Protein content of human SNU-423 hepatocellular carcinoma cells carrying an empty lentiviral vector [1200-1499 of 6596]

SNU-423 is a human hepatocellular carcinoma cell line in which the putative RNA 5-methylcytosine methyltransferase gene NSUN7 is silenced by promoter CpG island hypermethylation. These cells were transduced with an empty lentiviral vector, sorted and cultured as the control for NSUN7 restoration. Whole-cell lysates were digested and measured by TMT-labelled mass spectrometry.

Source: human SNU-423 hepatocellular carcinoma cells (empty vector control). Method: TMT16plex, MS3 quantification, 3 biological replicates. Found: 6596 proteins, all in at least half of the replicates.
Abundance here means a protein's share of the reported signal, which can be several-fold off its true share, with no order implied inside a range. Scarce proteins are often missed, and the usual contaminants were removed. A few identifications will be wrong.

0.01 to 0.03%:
gene	protein_id	protein
ACADM	P11310	Medium-chain specific acyl-CoA dehydrogenase, mitochondrial
ACADSB	P45954	Short/branched chain specific acyl-CoA dehydrogenase, mitochondrial
ADD1	P35611	Alpha-adducin
ADK	P55263	Adenosine kinase
ADSL	P30566	Adenylosuccinate lyase
AIMP2	Q13155	Aminoacyl tRNA synthase complex-interacting multifunctional protein 2
AIP	O00170	AH receptor-interacting protein
AKR1B1	P15121	Aldo-keto reductase family 1 member B1
AMPD2	Q01433	AMP deaminase 2
ANXA7	P20073	Annexin A7
AP1B1	Q10567	AP-1 complex subunit beta-1
APOL2	Q9BQE5	Apolipoprotein L2
AQR	O60306	RNA helicase aquarius
ARF5	P84085	ADP-ribosylation factor 5
ARFGAP1	Q8N6T3	ADP-ribosylation factor GTPase-activating protein 1
ARHGAP1	Q07960	Rho GTPase-activating protein 1
ARHGAP18	Q8N392	Rho GTPase-activating protein 18
ARHGEF2	Q92974	Rho guanine nucleotide exchange factor 2
ARMT1	Q9H993	Damage-control phosphatase ARMT1
ARPC1A	Q92747	Actin-related protein 2/3 complex subunit 1A
ASH2L	Q9UBL3	Set1/Ash2 histone methyltransferase complex subunit ASH2
ATAD1	Q8NBU5	Outer mitochondrial transmembrane helix translocase
ATAD3A	Q9NVI7	ATPase family AAA domain-containing protein 3A
ATP13A1	Q9HD20	Endoplasmic reticulum transmembrane helix translocase
ATP2B1	P20020	Plasma membrane calcium-transporting ATPase 1
ATP5PB	P24539	ATP synthase peripheral stalk subunit b, mitochondrial
ATXN10	Q9UBB4	Ataxin-10
BAG2	O95816	BAG family molecular chaperone regulator 2
BCAR1	P56945	Breast cancer anti-estrogen resistance protein 1
BCAS2	O75934	Pre-mRNA-splicing factor SPF27
BCCIP	Q9P287	BRCA2 and CDKN1A-interacting protein
BRD4	O60885	Bromodomain-containing protein 4
BSG	P35613	Basigin
BZW2	Q9Y6E2	eIF5-mimic protein 1
C11orf98	E9PRG8	Uncharacterized protein C11orf98
CAPN1	P07384	Calpain-1 catalytic subunit
CASK	O14936	Peripheral plasma membrane protein CASK
CBX3	Q13185	Chromobox protein homolog 3
CCDC88A	Q3V6T2	Girdin
CDC42	P60953	Cell division control protein 42 homolog
CDK5RAP3	Q96JB5	CDK5 regulatory subunit-associated protein 3
CEP250	Q9BV73	Centrosome-associated protein CEP250
CEP55	Q53EZ4	Centrosomal protein of 55 kDa
CFL2	Q9Y281	Cofilin-2
CHAMP1	Q96JM3	Chromosome alignment-maintaining phosphoprotein 1
CNP	P09543	2',3'-cyclic-nucleotide 3'-phosphodiesterase
COL6A2	P12110	Collagen alpha-2(VI) chain
COMT	P21964	Catechol O-methyltransferase
COPS3	Q9UNS2	COP9 signalosome complex subunit 3
COPS4	Q9BT78	COP9 signalosome complex subunit 4
CPM	P14384	Carboxypeptidase M
CPPED1	Q9BRF8	Serine/threonine-protein phosphatase CPPED1
CPSF6	Q16630	Cleavage and polyadenylation specificity factor subunit 6
CRK	P46108	Adapter molecule crk
CRYZ	Q08257	Quinone oxidoreductase
CSRP2	Q16527	Cysteine and glycine-rich protein 2
CSTF3	Q12996	Cleavage stimulation factor subunit 3
CTPS2	Q9NRF8	CTP synthase 2
CTR9	Q6PD62	RNA polymerase-associated protein CTR9 homolog
CTSC	P53634	Dipeptidyl peptidase 1
CYFIP1	Q7L576	Cytoplasmic FMR1-interacting protein 1
DAP3	P51398	Small ribosomal subunit protein mS29
DARS2	Q6PI48	Aspartate--tRNA ligase, mitochondrial
DCAF13	Q9NV06	DDB1- and CUL4-associated factor 13
DDX10	Q13206	Probable ATP-dependent RNA helicase DDX10
DDX41	Q9UJV9	Probable ATP-dependent RNA helicase DDX41
DDX47	Q9H0S4	Probable ATP-dependent RNA helicase DDX47
DHRS7	Q9Y394	Dehydrogenase/reductase SDR family member 7
DHX36	Q9H2U1	ATP-dependent DNA/RNA helicase DHX36
DIDO1	Q9BTC0	Death-inducer obliterator 1
DIS3	Q9Y2L1	Exosome complex exonuclease RRP44
DNAAF5	Q86Y56	Dynein axonemal assembly factor 5
DNTTIP2	Q5QJE6	Deoxynucleotidyltransferase terminal-interacting protein 2
DRG1	Q9Y295	Developmentally-regulated GTP-binding protein 1
DUT	P33316	Deoxyuridine 5'-triphosphate nucleotidohydrolase, mitochondrial
ECHDC1	Q9NTX5	Ethylmalonyl-CoA decarboxylase
ECI2	O75521	Enoyl-CoA delta isomerase 2
EEF1E1	O43324	Eukaryotic translation elongation factor 1 epsilon-1
EGLN1	Q9GZT9	Egl nine homolog 1
EHBP1	Q8NDI1	EH domain-binding protein 1
EHD1	Q9H4M9	EH domain-containing protein 1
EIF2AK2	P19525	Interferon-induced, double-stranded RNA-activated protein kinase
EIF3H	O15372	Eukaryotic translation initiation factor 3 subunit H
EIF5	P55010	Eukaryotic translation initiation factor 5
EMC1	Q8N766	ER membrane protein complex subunit 1
ERC1	Q8IUD2	ELKS/Rab6-interacting/CAST family member 1
ERCC6L	Q2NKX8	DNA excision repair protein ERCC-6-like
ERLIN2	O94905	Erlin-2
EWSR1	Q01844	RNA-binding protein EWS
EXOC7	Q9UPT5	Exocyst complex component 7
FAF1	Q9UNN5	FAS-associated factor 1
FAM136A	Q96C01	Protein FAM136A
FAM162A	Q96A26	Protein FAM162A
FAM98A	Q8NCA5	Protein FAM98A
FAM98B	Q52LJ0	Protein FAM98B
FKBP14	Q9NWM8	Peptidyl-prolyl cis-trans isomerase FKBP14
FKBP15	Q5T1M5	FK506-binding protein 15
FKBP8	Q14318	Peptidyl-prolyl cis-trans isomerase FKBP8
FLOT1	O75955	Flotillin-1
FLOT2	Q14254	Flotillin-2
FNDC3B	Q53EP0	Fibronectin type III domain-containing protein 3B
GAPVD1	Q14C86	GTPase-activating protein and VPS9 domain-containing protein 1
GATAD2A	Q86YP4	Transcriptional repressor p66-alpha
GCC2	Q8IWJ2	GRIP and coiled-coil domain-containing protein 2
GDI1	P31150	Rab GDP dissociation inhibitor alpha
GIPC1	O14908	PDZ domain-containing protein GIPC1
GLOD4	Q9HC38	Glyoxalase domain-containing protein 4
GMPPA	Q96IJ6	Mannose-1-phosphate guanylyltransferase regulatory subunit alpha
GNL1	P36915	Guanine nucleotide-binding protein-like 1
GNL2	Q13823	Nucleolar GTP-binding protein 2
GPD2	P43304	Glycerol-3-phosphate dehydrogenase, mitochondrial
GPKOW	Q92917	G-patch domain and KOW motifs-containing protein
GPS1	Q13098	COP9 signalosome complex subunit 1
GTF3C4	Q9UKN8	General transcription factor 3C polypeptide 4
H1-10	Q92522	Histone H1.10
HBS1L	Q9Y450	HBS1-like protein
HDGFL2	Q7Z4V5	Hepatoma-derived growth factor-related protein 2
HDHD5	Q9BXW7	Haloacid dehalogenase-like hydrolase domain-containing 5
HMGB3	O15347	High mobility group protein B3
HNRNPH1	P31943	Heterogeneous nuclear ribonucleoprotein H
HNRNPH2	P55795	Heterogeneous nuclear ribonucleoprotein H2
HP1BP3	Q5SSJ5	Heterochromatin protein 1-binding protein 3
HSD17B10	Q99714	3-hydroxyacyl-CoA dehydrogenase type-2
HSD17B12	Q53GQ0	Very-long-chain 3-oxoacyl-CoA reductase
HSPG2	P98160	Basement membrane-specific heparan sulfate proteoglycan core protein
HTATIP2	Q9BUP3	Protein HTATIP2
HTT	P42858	Huntingtin
IFI16	Q16666	Gamma-interferon-inducible protein 16
IK	Q13123	Protein Red
INF2	Q27J81	Inverted formin-2
KIF14	Q15058	Kinesin-like protein KIF14
KIF2C	Q99661	Kinesin-like protein KIF2C
LBR	Q14739	Delta(14)-sterol reductase LBR
LGALS3BP	Q08380	Galectin-3-binding protein
LIG3	P49916	DNA ligase 3
LIMS1	P48059	LIM and senescent cell antigen-like-containing domain protein 1
LMAN1	P49257	Protein ERGIC-53
LMAN2	Q12907	Vesicular integral-membrane protein VIP36
LOXL2	Q9Y4K0	Lysyl oxidase homolog 2
LYPLA2	O95372	Acyl-protein thioesterase 2
MAN1A1	P33908	Mannosyl-oligosaccharide 1,2-alpha-mannosidase IA
MAP2K1	Q02750	Dual specificity mitogen-activated protein kinase kinase 1
MAP2K2	P36507	Dual specificity mitogen-activated protein kinase kinase 2
MAP7D3	Q8IWC1	MAP7 domain-containing protein 3
MCCC2	Q9HCC0	Methylcrotonoyl-CoA carboxylase beta chain, mitochondrial
MET	P08581	Hepatocyte growth factor receptor
MGST1	P10620	Microsomal glutathione S-transferase 1
MICAL2	O94851	[F-actin]-monooxygenase MICAL2
MMS19	Q96T76	MMS19 nucleotide excision repair protein homolog
MMUT	P22033	Methylmalonyl-CoA mutase, mitochondrial
MOB1A	Q9H8S9	MOB kinase activator 1A
MPHOSPH10	O00566	U3 small nucleolar ribonucleoprotein protein MPP10
MRPS22	P82650	Small ribosomal subunit protein mS22
MRPS7	Q9Y2R9	Small ribosomal subunit protein uS7m
MRTO4	Q9UKD2	mRNA turnover protein 4 homolog
MTA1	Q13330	Metastasis-associated protein MTA1
MTDH	Q86UE4	Protein LYRIC
MYG1	Q9HB07	MYG1 exonuclease
NAA10	P41227	N-alpha-acetyltransferase 10
NAA25	Q14CX7	N-alpha-acetyltransferase 25, NatB auxiliary subunit
NAGK	Q9UJ70	N-acetyl-D-glucosamine kinase
NANS	Q9NR45	N-acetylneuraminate-9-phosphate synthase
NBAS	A2RRP1	NBAS subunit of NRZ tethering complex
NCBP1	Q09161	Nuclear cap-binding protein subunit 1
NDUFA9	Q16795	NADH dehydrogenase [ubiquinone] 1 alpha subcomplex subunit 9, mitochondrial
NDUFAF2	Q8N183	NADH dehydrogenase [ubiquinone] 1 alpha subcomplex assembly factor 2
NHERF2	Q15599	Na(+)/H(+) exchange regulatory cofactor NHE-RF2
NIPBL	Q6KC79	Nipped-B-like protein
NOL10	Q9BSC4	Nucleolar protein 10
NPC2	P61916	NPC intracellular cholesterol transporter 2
NUCB1	Q02818	Nucleobindin-1
NUP37	Q8NFH4	Nucleoporin Nup37
NUP85	Q9BW27	Nuclear pore complex protein Nup85
OCRL	Q01968	Inositol polyphosphate 5-phosphatase OCRL
OGDH	Q02218	2-oxoglutarate dehydrogenase complex component E1
P3H1	Q32P28	Prolyl 3-hydroxylase 1
PARD3	Q8TEW0	Partitioning defective 3 homolog
PARP4	Q9UKK3	Protein mono-ADP-ribosyltransferase PARP4
PATL1	Q86TB9	Protein PAT1 homolog 1
PBDC1	Q9BVG4	Protein PBDC1
PDAP1	Q13442	28 kDa heat- and acid-stable phosphoprotein
PEPD	P12955	Xaa-Pro dipeptidase
PFDN1	O60925	Prefoldin subunit 1
PFDN2	Q9UHV9	Prefoldin subunit 2
PHIP	Q8WWQ0	PH-interacting protein
PIK3C2A	O00443	Phosphatidylinositol 4-phosphate 3-kinase C2 domain-containing subunit alpha
PLCG1	P19174	1-phosphatidylinositol 4,5-bisphosphate phosphodiesterase gamma-1
PLD3	Q8IV08	5'-3' exonuclease PLD3
POFUT1	Q9H488	GDP-fucose protein O-fucosyltransferase 1
POGLUT3	Q7Z4H8	Protein O-glucosyltransferase 3
POLA1	P09884	DNA polymerase alpha catalytic subunit
POLDIP2	Q9Y2S7	Polymerase delta-interacting protein 2
POLR1A	O95602	DNA-directed RNA polymerase I subunit RPA1
PPAT	Q06203	Amidophosphoribosyltransferase
PPFIA1	Q13136	Liprin-alpha-1
PPP1R13L	Q8WUF5	RelA-associated inhibitor
PPP2R5D	Q14738	Serine/threonine-protein phosphatase 2A 56 kDa regulatory subunit delta isoform
PPWD1	Q96BP3	Peptidylprolyl isomerase domain and WD repeat-containing protein 1
PRKCA	P17252	Protein kinase C alpha type
PRKRA	O75569	Interferon-inducible double-stranded RNA-dependent protein kinase activator A
PRPF31	Q8WWY3	U4/U6 small nuclear ribonucleoprotein Prp31
PSIP1	O75475	PC4 and SFRS1-interacting protein
PSMA5	P28066	Proteasome subunit alpha type-5
PSMB2	P49721	Proteasome subunit beta type-2
PSME3IP1	Q9GZU8	PSME3-interacting protein
PSME4	Q14997	Proteasome activator complex subunit 4
PSPH	P78330	Phosphoserine phosphatase
PTPN12	Q05209	Tyrosine-protein phosphatase non-receptor type 12
PXN	P49023	Paxillin
PYCR2	Q96C36	Pyrroline-5-carboxylate reductase 2
RAB14	P61106	Ras-related protein Rab-14
RAB7A	P51149	Ras-related protein Rab-7a
RABGAP1	Q9Y3P9	Rab GTPase-activating protein 1
RACGAP1	Q9H0H5	Rac GTPase-activating protein 1
RAD21	O60216	Double-strand-break repair protein rad21 homolog
RAE1	P78406	mRNA export factor RAE1
RAVER1	Q8IY67	Ribonucleoprotein PTB-binding 1
RBM12B	Q8IXT5	RNA-binding protein 12B
RBM17	Q96I25	Splicing factor 45
RBM25	P49756	RNA-binding protein 25
RBM39	Q14498	RNA-binding protein 39
RBMX	P38159	RNA-binding motif protein, X chromosome
RDH11	Q8TC12	Retinol dehydrogenase 11
RFC5	P40937	Replication factor C subunit 5
RHEB	Q15382	GTP-binding protein Rheb
RIF1	Q5UIP0	Telomere-associated protein RIF1
RNF20	Q5VTR2	E3 ubiquitin-protein ligase BRE1A
RPA1	P27694	Replication protein A 70 kDa DNA-binding subunit
RPL37A	P61513	Large ribosomal subunit protein eL43
RPRD1B	Q9NQG5	Regulation of nuclear pre-mRNA domain-containing protein 1B
RPS25	P62851	Small ribosomal subunit protein eS25
RPS6KA3	P51812	Ribosomal protein S6 kinase alpha-3
RRP1B	Q14684	Ribosomal RNA processing protein 1 homolog B
RTF1	Q92541	RNA polymerase-associated protein RTF1 homolog
S100A6	P06703	Protein S100-A6
SAFB	Q15424	Scaffold attachment factor B1
SAFB2	Q14151	Scaffold attachment factor B2
SCCPDH	Q8NBX0	Saccharopine dehydrogenase-like oxidoreductase
SCRIB	Q14160	Protein scribble homolog
SEC24D	O94855	Protein transport protein Sec24D
SFXN3	Q9BWM7	Sideroflexin-3
SHTN1	A0MZ66	Shootin-1
SKIC8	Q9GZS3	Superkiller complex protein 8
SKP1	P63208	S-phase kinase-associated protein 1
SLTM	Q9NWH9	SAFB-like transcription modulator
SNRNP40	Q96DI7	U5 small nuclear ribonucleoprotein 40 kDa protein
SNRPA1	P09661	U2 small nuclear ribonucleoprotein A'
SNU13	P55769	NHP2-like protein 1
SNX1	Q13596	Sorting nexin-1
SNX9	Q9Y5X1	Sorting nexin-9
SPECC1	Q5M775	Cytospin-B
SPECC1L	Q69YQ0	Cytospin-A
SPTLC1	O15269	Serine palmitoyltransferase 1
SQSTM1	Q13501	Sequestosome-1
SRFBP1	Q8NEF9	Serum response factor-binding protein 1
SRI	P30626	Sorcin
SRSF5	Q13243	Serine/arginine-rich splicing factor 5
SRSF7	Q16629	Serine/arginine-rich splicing factor 7
SSBP1	Q04837	Single-stranded DNA-binding protein, mitochondrial
STT3A	P46977	Dolichyl-diphosphooligosaccharide--protein glycosyltransferase subunit STT3A
STT3B	Q8TCJ2	Dolichyl-diphosphooligosaccharide--protein glycosyltransferase subunit STT3B
STUB1	Q9UNE7	E3 ubiquitin-protein ligase CHIP
STXBP3	O00186	Syntaxin-binding protein 3
SUCLA2	Q9P2R7	Succinate--CoA ligase [ADP-forming] subunit beta, mitochondrial
SUPV3L1	Q8IYB8	ATP-dependent RNA helicase SUPV3L1, mitochondrial
SYNE2	Q8WXH0	Nesprin-2
TACC1	O75410	Transforming acidic coiled-coil-containing protein 1
TAP2	Q03519	Antigen peptide transporter 2
TBL3	Q12788	Transducin beta-like protein 3
TFAM	Q00059	Transcription factor A, mitochondrial
TFIP11	Q9UBB9	Tuftelin-interacting protein 11
TMEM43	Q9BTV4	Transmembrane protein 43
TRIP11	Q15643	Thyroid receptor-interacting protein 11
TRMT10C	Q7L0Y3	tRNA methyltransferase 10 homolog C
TRMT1L	Q7Z2T5	tRNA (guanine(27)-N(2))-dimethyltransferase
TSR1	Q2NL82	Pre-rRNA-processing protein TSR1 homolog
TUBA4A	P68366	Tubulin alpha-4A chain
UBE2O	Q9C0C9	(E3-independent) E2 ubiquitin-conjugating enzyme
UBE3A	Q05086	Ubiquitin-protein ligase E3A
UBR5	O95071	E3 ubiquitin-protein ligase UBR5
UCHL3	P15374	Ubiquitin carboxyl-terminal hydrolase isozyme L3
UCHL5	Q9Y5K5	Ubiquitin carboxyl-terminal hydrolase isozyme L5
UQCRC1	P31930	Cytochrome b-c1 complex subunit 1, mitochondrial
USP10	Q14694	Ubiquitin carboxyl-terminal hydrolase 10
USP14	P54578	Ubiquitin carboxyl-terminal hydrolase 14
USP24	Q9UPU5	Ubiquitin carboxyl-terminal hydrolase 24
USP39	Q53GS9	Ubiquitin carboxyl-terminal hydrolase 39
UTP4	Q969X6	U3 small nucleolar RNA-associated protein 4 homolog
VAPA	Q9P0L0	Vesicle-associated membrane protein-associated protein A
VAPB	O95292	Vesicle-associated membrane protein-associated protein B/C
VRK1	Q99986	Serine/threonine-protein kinase VRK1
VWA8	A3KMH1	von Willebrand factor A domain-containing protein 8
WARS1	P23381	Tryptophan--tRNA ligase, cytoplasmic
WASHC4	Q2M389	WASH complex subunit 4
WBP11	Q9Y2W2	WW domain-binding protein 11
WDR12	Q9GZL7	Ribosome biogenesis protein WDR12
WDR33	Q9C0J8	pre-mRNA 3' end processing protein WDR33
WFS1	O76024	Wolframin
XPOT	O43592	Exportin-T
YBX1	P67809	Y-box-binding protein 1